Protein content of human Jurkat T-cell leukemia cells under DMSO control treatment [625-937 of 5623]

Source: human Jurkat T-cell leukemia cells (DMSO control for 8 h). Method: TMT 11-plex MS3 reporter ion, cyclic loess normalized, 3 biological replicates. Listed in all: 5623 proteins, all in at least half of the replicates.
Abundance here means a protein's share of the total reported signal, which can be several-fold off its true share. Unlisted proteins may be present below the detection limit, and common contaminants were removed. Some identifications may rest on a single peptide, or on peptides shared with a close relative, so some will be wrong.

RAC1: 350 ppm; YBX1: 350 ppm; SEC22B: 350 ppm; STMN2: 350 ppm; BUB3: 350 ppm; APEX1: 350 ppm; BLMH: 350 ppm; ETFB: 350 ppm; ACADVL: 340 ppm; ATL3: 340 ppm; NUP50: 340 ppm; SMC3: 340 ppm; ZAP70: 340 ppm; PFDN1: 340 ppm; NPEPPS: 340 ppm; VPS4B: 340 ppm; ECH1: 340 ppm; TNPO1: 330 ppm.
SNRPB2: 330 ppm; KIF11: 330 ppm; TPX2: 330 ppm; DNAJC8: 330 ppm; SEPTIN9: 330 ppm; ISG15: 330 ppm; MTDH: 330 ppm; CNN2: 330 ppm; ADSS2: 330 ppm; CPSF6: 330 ppm; ATP6V1E1: 330 ppm; KPNA3: 330 ppm; BZW1: 330 ppm; RPL38: 330 ppm; TCERG1: 320 ppm; RRP12: 320 ppm; PNN: 320 ppm; HTATSF1: 320 ppm.
NMT1: 320 ppm; TOMM40: 320 ppm; RBM39: 320 ppm; RPS28: 320 ppm; RPS5: 320 ppm; PSPC1: 320 ppm; EIF4H: 320 ppm; PFDN2: 320 ppm; NUP205: 320 ppm; RBM25: 320 ppm; GLO1: 320 ppm; RAB2A: 320 ppm; ALDH9A1: 320 ppm; STOML2: 310 ppm; ANXA1: 310 ppm; NAT10: 310 ppm; PSMA2: 310 ppm; CD47: 310 ppm.
HDLBP: 310 ppm; COPG1: 310 ppm; FANCI: 310 ppm; DKC1: 310 ppm; MTREX: 310 ppm; UGGT1: 310 ppm; NIT2: 310 ppm; RECQL5: 300 ppm; DDT/DDTL: 300 ppm; LYAR: 300 ppm; BTF3: 300 ppm; RNPEP: 300 ppm; SMU1: 300 ppm; NSF: 300 ppm; ANXA5: 300 ppm; ALDOC: 300 ppm; HUWE1: 300 ppm; BAZ1B: 300 ppm.
PLEC: 300 ppm; SNU13: 300 ppm; SORD: 300 ppm; ATXN2L: 290 ppm; RPS26/RPS26P11: 290 ppm; CTNNBL1: 290 ppm; IARS2: 290 ppm; FAU: 290 ppm; ACTN1: 290 ppm; RB1: 290 ppm; PPP2R5D: 290 ppm; NUDT5: 290 ppm; NUCB2: 290 ppm; EIF5: 290 ppm; PSMD7: 290 ppm; PSMB4: 290 ppm; UMPS: 290 ppm; GRB2: 290 ppm.
DCTN2: 290 ppm; RAP1B/RAP1BL: 290 ppm; ZNF207: 290 ppm; MTHFD1L: 290 ppm; NOP58: 290 ppm; FKBP3: 290 ppm; TPD52L2: 290 ppm; MAP4K4: 290 ppm; ETFA: 280 ppm; DNAJC9: 280 ppm; BAG2: 280 ppm; LRRC47: 280 ppm; EWSR1: 280 ppm; DNMT1: 280 ppm; TECR: 280 ppm; AIP: 280 ppm; NTPCR: 280 ppm; NHERF1: 280 ppm.
TRA2B: 280 ppm; FTH1: 280 ppm; IGF2R: 280 ppm; RBM28: 280 ppm; ASNS: 280 ppm; EEF1E1: 280 ppm; GCN1: 280 ppm; AIMP1: 280 ppm; DDX23: 280 ppm; TMSB4X: 280 ppm; UBA6: 280 ppm; ARHGEF2: 270 ppm; STK26: 270 ppm; IPO7: 270 ppm; PES1: 270 ppm; ELMO1: 270 ppm; GSTM3: 270 ppm; PABPC4: 270 ppm.
DNM2: 270 ppm; ESYT1: 270 ppm; PAFAH1B1: 270 ppm; RCC1: 270 ppm; SRP9: 270 ppm; ACADM: 270 ppm; GNL3: 270 ppm; COPS4: 270 ppm; DDOST: 270 ppm; PGLS: 270 ppm; SUCLG2: 270 ppm; PRPF40A: 270 ppm; ATP6V1A: 270 ppm; VDAC3: 270 ppm; SUCLG1: 270 ppm; RPL36: 270 ppm; ACTR2: 260 ppm; GABARAPL2: 260 ppm.
HSPA1B/HSPA1A: 260 ppm; PFDN6: 260 ppm; LCK: 260 ppm; FADS2: 260 ppm; IDE: 260 ppm; EFHD2: 260 ppm; SLC25A6: 260 ppm; DHX30: 260 ppm; LETM1: 260 ppm; SF3A2: 260 ppm; GLUD1/GLUD2: 260 ppm; LONP1: 260 ppm; ACAT2: 260 ppm; ITPA: 260 ppm; ZC3HAV1: 260 ppm; SLC7A5: 260 ppm; PCMT1: 260 ppm; UQCRFS1/UQCRFS1P1: 260 ppm.
ANP32E: 260 ppm; RPS15: 260 ppm; HLA-A: 260 ppm; RPL14: 260 ppm; DDX47: 260 ppm; PPP1CA: 260 ppm; ELOB: 250 ppm; SATB1: 250 ppm; EDC4: 250 ppm; SNRPA1: 250 ppm; FTSJ3: 250 ppm; CNOT1: 250 ppm; VPS35: 250 ppm; SH3BGRL: 250 ppm; XPO5: 250 ppm; XRN2: 250 ppm; CSNK2A2: 250 ppm; SNRNP40: 250 ppm.
HMGB3: 250 ppm; FNBP1: 250 ppm; USO1: 250 ppm; AP2A1: 250 ppm; RBM4/RBM4B: 250 ppm; PRKACA: 250 ppm; SRPRB: 250 ppm; GMFG: 250 ppm; PPP2CA/PPP2CB: 250 ppm; UBTF: 240 ppm; TAF15: 240 ppm; ABCF2: 240 ppm; EIF6: 240 ppm; BYSL: 240 ppm; TYMS: 240 ppm; STT3B: 240 ppm; ESYT2: 240 ppm; UBR4: 240 ppm.
BCAT1: 240 ppm; HAT1: 240 ppm; GSR: 240 ppm; SNRPC: 240 ppm; HMBS: 240 ppm; ERP29: 240 ppm; SMARCA4: 240 ppm; SUCLA2: 240 ppm; PAPSS1: 240 ppm; RIF1: 240 ppm; SEPTIN1: 240 ppm; MTHFD2: 230 ppm; RFC4: 230 ppm; ZC3H11A: 230 ppm; RNH1: 230 ppm; PLAA: 230 ppm; DNM1L: 230 ppm; NAMPT: 230 ppm.
TMPO: 230 ppm; TMEM109: 230 ppm; KDM1A: 230 ppm; BSG: 230 ppm; VBP1: 230 ppm; RNASEH2A: 230 ppm; NCAPG: 230 ppm; BRIX1: 230 ppm; IDH3A: 230 ppm; VPS13C: 230 ppm; RFC2: 230 ppm; HNRNPUL2: 230 ppm; IDH3B: 230 ppm; CTSD: 230 ppm; USP39: 230 ppm; SAP18: 230 ppm; CPSF7: 230 ppm; THYN1: 230 ppm.
THOC2: 230 ppm; CAPN1: 230 ppm; SDHA: 220 ppm; FLII: 220 ppm; PSMB3: 220 ppm; CAPZA2: 220 ppm; NRDC: 220 ppm; CAT: 220 ppm; EBNA1BP2: 220 ppm; SMC1A: 220 ppm; GLRX: 220 ppm; GNG5: 220 ppm; PSMD8: 220 ppm; UBE2D3/UBE2D2: 220 ppm; MAGOHB/MAGOH: 220 ppm; RHOG: 220 ppm; SRSF10: 220 ppm; CBX5: 220 ppm.
WDR12: 220 ppm; BOP1: 220 ppm; LIG1: 220 ppm; RTN4: 220 ppm; SRSF9: 220 ppm; RNF213: 220 ppm; MYH14: 220 ppm; SUPT5H: 220 ppm; SSBP1: 220 ppm; H2AZ2/H2AZ1: 220 ppm; PYCR2: 220 ppm; GSTM2: 210 ppm; CYB5R3: 210 ppm; AP2M1: 210 ppm; SRRM1: 210 ppm; AKR7A2: 210 ppm; GOT1: 210 ppm; EHD1: 210 ppm.
HEATR1: 210 ppm; OSBP: 210 ppm; SEC61A1/SEC61A2: 210 ppm; PSMG1: 210 ppm; TIMM44: 210 ppm; DLAT: 210 ppm; PPA2: 210 ppm; TOP2B: 210 ppm; FAF1: 210 ppm; SNX1: 210 ppm; UBA2: 210 ppm; ADSL: 210 ppm; THOC1: 210 ppm; IDH1: 210 ppm; PRKAR1A: 210 ppm; PSMD14: 210 ppm; RAB14: 210 ppm; XPOT: 210 ppm.
PPIH: 200 ppm; NOP14: 200 ppm; UBE2S: 200 ppm; PTPA: 200 ppm; UBAP2L: 200 ppm; EIF4A2: 200 ppm; PUM3: 200 ppm; ACTR3: 200 ppm; COX5A: 200 ppm; LASP1: 200 ppm; DHX16: 200 ppm; SLC25A1: 200 ppm; DDX6: 200 ppm; TFAM: 200 ppm; SART1: 200 ppm; POLR2B: 200 ppm; NUTF2: 200 ppm; TXNDC17: 200 ppm.
HINT1: 200 ppm; TRMT10C: 200 ppm; TMX1: 200 ppm; ITGA4: 200 ppm; IK: 200 ppm; COTL1: 200 ppm; WDR11: 200 ppm.